== Protein FdhE homolog (fdhE), Pseudomonas aeruginosa ==

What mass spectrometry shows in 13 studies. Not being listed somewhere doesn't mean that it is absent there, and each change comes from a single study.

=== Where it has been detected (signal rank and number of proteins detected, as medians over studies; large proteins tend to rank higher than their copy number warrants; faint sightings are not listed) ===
* cultured cells (Pseudomonas aeruginosa with Pseudomonas phage WCHPA-P1)  no. 1200 of 3400 (1 study)
* cultured cells  no. 1600 of 2900 (12 studies, middle half 1400 to 1900)
* cultured cells (Pseudomonas aeruginosa with Pseudomonas phage phiKZ)  no. 2000 of 3300 (1 study)
* intracellular in epithelial cells (Pseudomonas aeruginosa with Homo sapiens)  no. 2900 of 4200 (1 study)

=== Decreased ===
* Pseudomonas aeruginosa clinical isolate LESB58 grown in cation-adjusted Mueller-Hinton broth | hydrogen peroxide (2 h) vs untreated 2 h control | 4.5-fold (n=4)
* Pseudomonas aeruginosa clinical isolate LESB58 grown in cation-adjusted Mueller-Hinton broth | carbenicillin (4 h) vs untreated 4 h control | 2.2-fold (n=4)
* Pseudomonas aeruginosa cultured in LB medium to early stationary phase | oxaborole-resistant mutant 7 vs wild type | 1.6-fold (n=4)
* Pseudomonas aeruginosa cultured in LB medium to early stationary phase | oxaborole-resistant mutant 10 vs wild type | 2.1-fold (n=4)
* Pseudomonas aeruginosa cultured in LB medium to early stationary phase | oxaborole-resistant mutant 11 vs wild type | 1.9-fold (n=4)
* Pseudomonas aeruginosa UCBPP-PA14 cells in MOPS minimal medium | nutrient-replete growth vs 48 h nitrogen starvation | 1.6-fold (n=4)